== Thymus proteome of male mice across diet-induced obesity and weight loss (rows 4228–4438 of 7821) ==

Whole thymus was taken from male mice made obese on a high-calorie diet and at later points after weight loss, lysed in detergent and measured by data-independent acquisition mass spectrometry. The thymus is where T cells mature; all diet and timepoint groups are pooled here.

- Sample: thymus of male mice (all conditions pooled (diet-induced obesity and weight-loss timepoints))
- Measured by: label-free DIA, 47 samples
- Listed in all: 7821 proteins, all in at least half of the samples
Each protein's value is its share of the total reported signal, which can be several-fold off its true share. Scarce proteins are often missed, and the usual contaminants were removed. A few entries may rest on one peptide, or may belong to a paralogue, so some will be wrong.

4228. Phf23 (PHD finger protein 23) [Q8BSN5]	17 ppm
4229. Lage3 (EKC/KEOPS complex subunit Lage3) [Q9CR70]	17 ppm
4230. Guf1 (Translation factor Guf1, mitochondrial) [Q8C3X4]	17 ppm
4231. Fbxo7 (F-box only protein 7) [Q3U7U3]	17 ppm
4232. Txnrd2 (Thioredoxin reductase 2, mitochondrial) [Q9JLT4]	17 ppm
4233. Alas1 (5-aminolevulinate synthase, non-specific, mitochondrial) [Q8VC19]	17 ppm
4234. Eaf1 (ELL-associated factor 1) [Q9D4C5]	17 ppm
4235. Exog (Nuclease EXOG, mitochondrial) [Q8C163]	17 ppm
4236. Arsb (Arylsulfatase B) [P50429]	17 ppm
4237. Fahd1 (Oxaloacetate tautomerase FAHD1, mitochondrial) [Q8R0F8]	17 ppm
4238. Acss3 (Acyl-CoA synthetase short-chain family member 3, mitochondrial) [Q14DH7]	17 ppm
4239. Mrpl2 (Large ribosomal subunit protein uL2m) [Q9D773]	17 ppm
4240. Taf2 (Transcription initiation factor TFIID subunit 2) [Q8C176]	17 ppm
4241. Thtpa (Thiamine-triphosphatase) [Q8JZL3]	17 ppm
4242. Snx18 (Sorting nexin-18) [Q91ZR2]	17 ppm
4243. Mrgbp (MRG/MORF4L-binding protein) [Q9DAT2]	17 ppm
4244. Cyba (Cytochrome b-245 light chain) [Q61462]	17 ppm
4245. Cpped1 (Serine/threonine-protein phosphatase CPPED1) [Q8BFS6]	16 ppm
4246. Pwp2 (Periodic tryptophan protein 2 homolog) [Q8BU03]	16 ppm
4247. Hid1 (Protein HID1) [Q8R1F6]	16 ppm
4248. Cbx4 (E3 SUMO-protein ligase CBX4) [O55187]	16 ppm
4249. Chkb (Choline/ethanolamine kinase) [O55229]	16 ppm
4250. Mrps33 (Small ribosomal subunit protein mS33) [Q9D2R8]	16 ppm
4251. Pkn2 (Serine/threonine-protein kinase N2) [Q8BWW9]	16 ppm
4252. Nudt8 (Mitochondrial coenzyme A diphosphatase NUDT8) [Q9CR24]	16 ppm
4253. Usp25 (Ubiquitin carboxyl-terminal hydrolase 25) [P57080]	16 ppm
4254. Apc (Adenomatous polyposis coli protein) [Q61315]	16 ppm
4255. Mindy3 (Ubiquitin carboxyl-terminal hydrolase MINDY-3) [Q9CV28]	16 ppm
4256. Men1 (Menin) [O88559]	16 ppm
4257. Mrpl50 (Large ribosomal subunit protein mL50) [Q8VDT9]	16 ppm
4258. Pdlim3 (PDZ and LIM domain protein 3) [O70209]	16 ppm
4259. Cog2 (Conserved oligomeric Golgi complex subunit 2) [Q921L5]	16 ppm
4260. Vamp3 (Vesicle-associated membrane protein 3) [P63024]	16 ppm
4261. Mrps11 (Small ribosomal subunit protein uS11m) [Q9DCA2]	16 ppm
4262. Maea (E3 ubiquitin-protein transferase MAEA) [Q4VC33]	16 ppm
4263. Synrg (Synergin gamma) [Q5SV85]	16 ppm
4264. Galt (Galactose-1-phosphate uridylyltransferase) [Q03249]	16 ppm
4265. Cblb (E3 ubiquitin-protein ligase CBL-B) [Q3TTA7]	16 ppm
4266. Mbtd1 (MBT domain-containing protein 1) [Q6P5G3]	16 ppm
4267. Rhot2 (Mitochondrial Rho GTPase 2) [Q8JZN7]	16 ppm
4268. Pik3cg (Phosphatidylinositol 4,5-bisphosphate 3-kinase catalytic subunit gamma isoform) [Q9JHG7]	16 ppm
4269. Cutc (Copper homeostasis protein cutC homolog) [Q9D8X1]	16 ppm
4270. Fabp6 (Gastrotropin) [P51162]	16 ppm
4271. Akr1b8 (Aldose reductase-related protein 2) [P45377]	16 ppm
4272. Csnk1g3 (Casein kinase I isoform gamma-3) [Q8C4X2]	16 ppm
4273. Gtf3c2 (General transcription factor 3C polypeptide 2) [Q8BL74]	16 ppm
4274. Ngdn (Neuroguidin) [Q9DB96]	16 ppm
4275. Uhrf2 (E3 ubiquitin-protein ligase UHRF2) [Q7TMI3]	16 ppm
4276. Egfr (Epidermal growth factor receptor) [Q01279]	16 ppm
4277. Gvin1 (Interferon-induced very large GTPase 1) [Q80SU7]	16 ppm
4278. Rpf1 (Ribosome production factor 1) [Q7TND5]	16 ppm
4279. Mtif2 (Translation initiation factor IF-2, mitochondrial) [Q91YJ5]	16 ppm
4280. Thnsl2 (Threonine synthase-like 2) [Q80W22]	16 ppm
4281. Hmgcs2 (Hydroxymethylglutaryl-CoA synthase, mitochondrial) [P54869]	16 ppm
4282. Scyl1 (N-terminal kinase-like protein) [Q9EQC5]	16 ppm
4283. Acy1 (Aminoacylase-1) [Q99JW2]	16 ppm
4284. Slc2a1 (Solute carrier family 2, facilitated glucose transporter member 1) [P17809]	16 ppm
4285. Tubgcp4 (Gamma-tubulin complex component 4) [Q9D4F8]	16 ppm
4286. Terf2ip (Telomeric repeat-binding factor 2-interacting protein 1) [Q91VL8]	16 ppm
4287. Il18bp (Interleukin-18-binding protein) [Q9Z0M9]	16 ppm
4288. Adpgk (ADP-dependent glucokinase) [Q8VDL4]	16 ppm
4289. Taf6 (Transcription initiation factor TFIID subunit 6) [Q62311]	16 ppm
4290. Ctsh (Pro-cathepsin H) [P49935]	16 ppm
4291. Itgax (Integrin alpha-X) [Q9QXH4]	16 ppm
4292. Fntb (Protein farnesyltransferase subunit beta) [Q8K2I1]	16 ppm
4293. Chmp1a (Charged multivesicular body protein 1a) [Q921W0]	16 ppm
4294. Gimap8 (GTPase IMAP family member 8) [Q75N62]	16 ppm
4295. Carmil1 (F-actin-uncapping protein LRRC16A) [Q6EDY6]	16 ppm
4296. P01648 (Ig kappa chain V-V region HP 91A3)	16 ppm
4297. Sumf2 (Inactive C-alpha-formylglycine-generating enzyme 2) [Q8BPG6]	16 ppm
4298. Scamp2 (Secretory carrier-associated membrane protein 2) [Q9ERN0]	16 ppm
4299. Dok2 (Docking protein 2) [O70469]	16 ppm
4300. Hook3 (Protein Hook homolog 3) [Q8BUK6]	16 ppm
4301. Ptprd (Receptor-type tyrosine-protein phosphatase delta) [Q64487]	16 ppm
4302. Smyd3 (Histone-lysine N-methyltransferase SMYD3) [Q9CWR2]	16 ppm
4303. Scly (Selenocysteine lyase) [Q9JLI6]	16 ppm
4304. Gmeb2 (Glucocorticoid modulatory element-binding protein 2) [P58929]	16 ppm
4305. Fyco1 (FYVE and coiled-coil domain-containing protein 1) [Q8VDC1]	16 ppm
4306. P01630 (Ig kappa chain V-II region 7S34.1)	16 ppm
4307. Ccbe1 (Collagen and calcium-binding EGF domain-containing protein 1) [Q3MI99]	16 ppm
4308. Nt5c3a (Cytosolic 5'-nucleotidase 3A) [Q9D020]	16 ppm
4309. Nppa (Natriuretic peptides A) [P05125]	16 ppm
4310. B4galt1 (Beta-1,4-galactosyltransferase 1) [P15535]	16 ppm
4311. Nacc1 (Nucleus accumbens-associated protein 1) [Q7TSZ8]	16 ppm
4312. Hdac8 (Histone deacetylase 8) [Q8VH37]	16 ppm
4313. Recql (ATP-dependent DNA helicase Q1) [Q9Z129]	16 ppm
4314. Myo1e (Unconventional myosin-Ie) [E9Q634]	16 ppm
4315. Surf1 (Surfeit locus protein 1) [P09925]	16 ppm
4316. Pex5 (Peroxisomal targeting signal 1 receptor) [O09012]	16 ppm
4317. Trmu (Mitochondrial tRNA-specific 2-thiouridylase 1) [Q9DAT5]	16 ppm
4318. Faah (Fatty-acid amide hydrolase 1) [O08914]	16 ppm
4319. Ubr7 (Putative E3 ubiquitin-protein ligase UBR7) [Q8BU04]	16 ppm
4320. Ano10 (Anoctamin-10) [Q8BH79]	16 ppm
4321. Commd9 (COMM domain-containing protein 9) [Q8K2Q0]	16 ppm
4322. Slc7a6os (Probable RNA polymerase II nuclear localization protein SLC7A6OS) [Q7TPE5]	16 ppm
4323. Ercc2 (General transcription and DNA repair factor IIH helicase subunit XPD) [O08811]	16 ppm
4324. Cyp2e1 (Cytochrome P450 2E1) [Q05421]	16 ppm
4325. Ints2 (Integrator complex subunit 2) [Q80UK8]	16 ppm
4326. Ebna1bp2 (Probable rRNA-processing protein EBP2) [Q9D903]	16 ppm
4327. Med17 (Mediator of RNA polymerase II transcription subunit 17) [Q8VCD5]	16 ppm
4328. Itm2c (Integral membrane protein 2C) [Q91VK4]	16 ppm
4329. Zmym2 (Zinc finger MYM-type protein 2) [Q9CU65]	16 ppm
4330. Gpaa1 (GPI-anchor transamidase component GPAA1) [Q9WTK3]	16 ppm
4331. Itpk1 (Inositol-tetrakisphosphate 1-kinase) [Q8BYN3]	16 ppm
4332. Cdk2ap1 (Cyclin-dependent kinase 2-associated protein 1) [O35207]	16 ppm
4333. Cmss1 (Protein CMSS1) [Q9CZT6]	16 ppm
4334. Sdhaf2 (Succinate dehydrogenase assembly factor 2, mitochondrial) [Q8C6I2]	16 ppm
4335. Nme3 (Nucleoside diphosphate kinase 3) [Q9WV85]	16 ppm
4336. Cryzl1 (Quinone oxidoreductase-like protein 1) [Q921W4]	16 ppm
4337. Rnf2 (E3 ubiquitin-protein ligase RING2) [Q9CQJ4]	16 ppm
4338. Spag7 (Sperm-associated antigen 7) [Q7TNE3]	16 ppm
4339. Camk1d (Calcium/calmodulin-dependent protein kinase type 1D) [Q8BW96]	16 ppm
4340. Taf5 (Transcription initiation factor TFIID subunit 5) [Q8C092]	16 ppm
4341. Syvn1 (E3 ubiquitin-protein ligase synoviolin) [Q9DBY1]	16 ppm
4342. Fyn (Tyrosine-protein kinase Fyn) [P39688]	16 ppm
4343. Diablo (Diablo IAP-binding mitochondrial protein) [Q9JIQ3]	16 ppm
4344. Psd4 (PH and SEC7 domain-containing protein 4) [Q8BLR5]	16 ppm
4345. Tmem192 (Transmembrane protein 192) [Q9CXT7]	16 ppm
4346. Jmjd6 (Bifunctional arginine demethylase and lysyl-hydroxylase JMJD6) [Q9ERI5]	16 ppm
4347. Gpalpp1 (GPALPP motifs-containing protein 1) [Q69ZC8]	16 ppm
4348. Fam3c (Protein FAM3C) [Q91VU0]	16 ppm
4349. Aifm2 (Ferroptosis suppressor protein 1) [Q8BUE4]	16 ppm
4350. Inf2 (Inverted formin-2) [Q0GNC1]	16 ppm
4351. Armc6 (Armadillo repeat-containing protein 6) [Q8BNU0]	16 ppm
4352. Tjp2 (Tight junction protein 2) [Q9Z0U1]	16 ppm
4353. Commd10 (COMM domain-containing protein 10) [Q8JZY2]	16 ppm
4354. Cmc2 (COX assembly mitochondrial protein 2 homolog) [Q8K199]	16 ppm
4355. Traf6 (TNF receptor-associated factor 6) [P70196]	16 ppm
4356. Sh2d3c (SH2 domain-containing protein 3C) [Q9QZS8]	16 ppm
4357. Fxyd2 (Sodium/potassium-transporting ATPase subunit gamma) [Q04646]	16 ppm
4358. Phc2 (Polyhomeotic-like protein 2) [Q9QWH1]	16 ppm
4359. Lrch3 (DISP complex protein LRCH3) [Q8BVU0]	16 ppm
4360. Tbc1d13 (TBC1 domain family member 13) [Q8R3D1]	16 ppm
4361. Ptcd2 (Pentatricopeptide repeat-containing protein 2, mitochondrial) [Q8R3K3]	16 ppm
4362. Hectd3 (E3 ubiquitin-protein ligase HECTD3) [Q3U487]	16 ppm
4363. Lonp2 (Lon protease homolog 2, peroxisomal) [Q9DBN5]	16 ppm
4364. Pmvk (Phosphomevalonate kinase) [Q9D1G2]	16 ppm
4365. Lsm1 (U6 snRNA-associated Sm-like protein LSm1) [Q8VC85]	16 ppm
4366. Bcs1l (Mitochondrial chaperone BCS1) [Q9CZP5]	16 ppm
4367. Ube4a (Ubiquitin conjugation factor E4 A) [E9Q735]	16 ppm
4368. Trmt2a (tRNA (uracil-5-)-methyltransferase homolog A) [Q8BNV1]	16 ppm
4369. Cks2 (Cyclin-dependent kinases regulatory subunit 2) [P56390]	16 ppm
4370. Ubap1 (Ubiquitin-associated protein 1) [Q8BH48]	16 ppm
4371. Rab24 (Ras-related protein Rab-24) [P35290]	16 ppm
4372. Mrpl10 (Large ribosomal subunit protein uL10m) [Q3TBW2]	16 ppm
4373. Bola2 (BolA-like protein 2) [Q8BGS2]	16 ppm
4374. Lyrm4 (LYR motif-containing protein 4) [Q8K215]	16 ppm
4375. Prkch (Protein kinase C eta type) [P23298]	16 ppm
4376. Foxk1 (Forkhead box protein K1) [P42128]	16 ppm
4377. Ubac2 (Ubiquitin-associated domain-containing protein 2) [Q8R1K1]	16 ppm
4378. Vav3 (Guanine nucleotide exchange factor VAV3) [Q9R0C8]	16 ppm
4379. Eif4g3 (Eukaryotic translation initiation factor 4 gamma 3) [Q80XI3]	16 ppm
4380. Nbeal2 (Neurobeachin-like protein 2) [Q6ZQA0]	16 ppm
4381. Adar (Double-stranded RNA-specific adenosine deaminase) [Q99MU3]	16 ppm
4382. Mrps26 (Small ribosomal subunit protein mS26) [Q80ZS3]	16 ppm
4383. Cdc123 (Translation initiation factor eIF2 assembly protein) [Q8CII2]	16 ppm
4384. Rel (Proto-oncogene c-Rel) [P15307]	16 ppm
4385. Tk1 (Thymidine kinase, cytosolic) [P04184]	16 ppm
4386. Arsa (Arylsulfatase A) [P50428]	16 ppm
4387. Vrk2 (Serine/threonine-protein kinase VRK2) [Q8BN21]	16 ppm
4388. Nudt2 (Bis(5'-nucleosyl)-tetraphosphatase [asymmetrical]) [P56380]	15 ppm
4389. Ddx55 (ATP-dependent RNA helicase DDX55) [Q6ZPL9]	15 ppm
4390. Acot8 (Acyl-coenzyme A thioesterase 8) [P58137]	15 ppm
4391. Usp48 (Ubiquitin carboxyl-terminal hydrolase 48) [Q3V0C5]	15 ppm
4392. Cul4a (Cullin-4A) [Q3TCH7]	15 ppm
4393. Eef1akmt1 (EEF1A lysine methyltransferase 1) [Q9CY45]	15 ppm
4394. Q9D7E4 (UPF0449 protein C19orf25 homolog)	15 ppm
4395. Parp2 (Poly [ADP-ribose] polymerase 2) [O88554]	15 ppm
4396. Srp19 (Signal recognition particle 19 kDa protein) [Q9D7A6]	15 ppm
4397. Decr2 (Peroxisomal 2,4-dienoyl-CoA reductase [(3E)-enoyl-CoA-producing]) [Q9WV68]	15 ppm
4398. Dock7 (Dedicator of cytokinesis protein 7) [Q8R1A4]	15 ppm
4399. Mapk4 (Mitogen-activated protein kinase 4) [Q6P5G0]	15 ppm
4400. Dars2 (Aspartate--tRNA ligase, mitochondrial) [Q8BIP0]	15 ppm
4401. Fahd2a (Oxaloacetate tautomerase Fahd2a, mitochondrial) [Q3TC72]	15 ppm
4402. Tut4 (Terminal uridylyltransferase 4) [B2RX14]	15 ppm
4403. Med24 (Mediator of RNA polymerase II transcription subunit 24) [Q99K74]	15 ppm
4404. Htt (Huntingtin) [P42859]	15 ppm
4405. Ptpn18 (Tyrosine-protein phosphatase non-receptor type 18) [Q61152]	15 ppm
4406. Q8C5K5 (Uncharacterized protein CXorf38 homolog)	15 ppm
4407. Tor3a (Torsin-3A) [Q9ER38]	15 ppm
4408. Mpp7 (MAGUK p55 subfamily member 7) [Q8BVD5]	15 ppm
4409. Snapin (SNARE-associated protein Snapin) [Q9Z266]	15 ppm
4410. Ly9 (T-lymphocyte surface antigen Ly-9) [Q01965]	15 ppm
4411. Ppp1r21 (Protein phosphatase 1 regulatory subunit 21) [Q3TDD9]	15 ppm
4412. Dnajc24 (DnaJ homolog subfamily C member 24) [Q91ZF0]	15 ppm
4413. Dock5 (Dedicator of cytokinesis protein 5) [B2RY04]	15 ppm
4414. Fmo5 (Flavin-containing monooxygenase 5) [P97872]	15 ppm
4415. Brd9 (Bromodomain-containing protein 9) [Q3UQU0]	15 ppm
4416. Txn2 (Thioredoxin, mitochondrial) [P97493]	15 ppm
4417. Npc1 (NPC intracellular cholesterol transporter 1) [O35604]	15 ppm
4418. Ppp1r14a (Protein phosphatase 1 regulatory subunit 14A) [Q91VC7]	15 ppm
4419. Gtf2a2 (Transcription initiation factor IIA subunit 2) [Q80ZM7]	15 ppm
4420. Setd1a (Histone-lysine N-methyltransferase SETD1A) [E9PYH6]	15 ppm
4421. Rcbtb2 (RCC1 and BTB domain-containing protein 2) [Q99LJ7]	15 ppm
4422. Ascc1 (Activating signal cointegrator 1 complex subunit 1) [Q9D8Z1]	15 ppm
4423. Vps37c (Vacuolar protein sorting-associated protein 37C) [Q8R105]	15 ppm
4424. Fam177a1 (Protein FAM177A1) [Q8BR63]	15 ppm
4425. Pdk4 ([Pyruvate dehydrogenase (acetyl-transferring)] kinase isozyme 4, mitochondrial) [O70571]	15 ppm
4426. Smarcd1 (SWI/SNF-related matrix-associated actin-dependent regulator of chromatin subfamily D member 1) [Q61466]	15 ppm
4427. Pus1 (Pseudouridylate synthase 1 homolog) [Q9WU56]	15 ppm
4428. Pi16 (Peptidase inhibitor 16) [Q9ET66]	15 ppm
4429. Etfrf1 (Electron transfer flavoprotein regulatory factor 1) [Q91V16]	15 ppm
4430. Lamc2 (Laminin subunit gamma-2) [Q61092]	15 ppm
4431. Zfyve1 (Zinc finger FYVE domain-containing protein 1) [Q810J8]	15 ppm
4432. Cyp2f2 (Cytochrome P450 2F2) [P33267]	15 ppm
4433. Pik3c3 (Phosphatidylinositol 3-kinase catalytic subunit type 3) [Q6PF93]	15 ppm
4434. Skp2 (S-phase kinase-associated protein 2) [Q9Z0Z3]	15 ppm
4435. Ints6 (Integrator complex subunit 6) [Q6PCM2]	15 ppm
4436. Sgcb (Beta-sarcoglycan) [P82349]	15 ppm
4437. Cd81 (CD81 antigen) [P35762]	15 ppm
4438. Hgh1 (Protein HGH1 homolog) [Q8C3I8]	15 ppm